== EF_0681 (UPF0342 protein EF_0681), Enterococcus faecalis ==

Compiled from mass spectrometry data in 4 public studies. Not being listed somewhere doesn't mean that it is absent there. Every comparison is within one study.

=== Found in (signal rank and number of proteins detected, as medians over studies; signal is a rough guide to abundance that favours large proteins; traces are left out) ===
• cultured cells  #52 of 1700 (2 studies, 1 to 100)
• biofilm (Proteus mirabilis with Enterococcus faecalis)  #93 of 5000 (1 study)

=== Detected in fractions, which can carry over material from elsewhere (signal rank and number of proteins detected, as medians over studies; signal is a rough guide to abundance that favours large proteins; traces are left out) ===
• cultured cells, soluble fraction  #78 of 1500 (1 study)